Title: Dense granule protein GRA6 (TGGT1_275440), Toxoplasma gondii

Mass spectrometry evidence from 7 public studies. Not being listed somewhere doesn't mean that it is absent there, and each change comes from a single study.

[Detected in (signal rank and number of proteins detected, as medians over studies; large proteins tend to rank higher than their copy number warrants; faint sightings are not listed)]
• cultured cells; rank 520 of 2600 (1 study)
• tachyzoites; rank 810 of 4400 (3 studies, 380 to 1600)

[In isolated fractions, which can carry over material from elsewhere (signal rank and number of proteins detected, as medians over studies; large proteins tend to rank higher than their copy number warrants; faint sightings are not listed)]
• tachyzoites, ectosomes; rank 10 of 230 (1 study)
• tachyzoites, exosomes; rank 14 of 320 (1 study)
• tachyzoites, vesicle-depleted supernatant; rank 25 of 510 (1 study)
• tachyzoites, secreted proteins; rank 55 of 610 (1 study)

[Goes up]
• Toxoplasma gondii infection vs uninfected — cultured human cells — quantified only in infected (n=6)
• Toxoplasma gondii infection vs uninfected — mitochondria enriched from cultured human cells — quantified only in infected (n=3)
• iron depletion (deferoxamine) vs control — Toxoplasma gondii GT1 tachyzoites purified from infected human foreskin fibroblast cultures — 1.7× (n=3)

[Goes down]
• RNA-binding-deficient TgPRO mutant vs wild-type TgPRO, both at ambient 21% oxygen — Toxoplasma gondii tachyzoites (RH dKU80 background) complemented with TgPRO, grown in human fibroblasts and isolated — 1.4× (n=3)